# Plasmodium berghei PBANKA_0836800 erythrocyte membrane associated protein 1

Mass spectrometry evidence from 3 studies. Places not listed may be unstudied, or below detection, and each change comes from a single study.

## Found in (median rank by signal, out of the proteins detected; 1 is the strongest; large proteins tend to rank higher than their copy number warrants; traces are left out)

• schizonts — #120 of 1800 (1 study)
• zygotes — #620 of 1200 (1 study)

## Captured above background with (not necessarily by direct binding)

• mCherry-PP1c pull-down vs wild-type control pull-down, in anti-RFP pull-downs from Plasmodium berghei ANKA gametocytes: 2.1x (n=5)
• tagged PbLRR1 pull-down vs parental control pull-down, in immunoprecipitates from Plasmodium berghei ANKA parasites: 2.1x (n=3)
• mCherry-PP1c pull-down vs wild-type control pull-down, in anti-RFP pull-downs from Plasmodium berghei ANKA schizonts: 2.6x (n=5)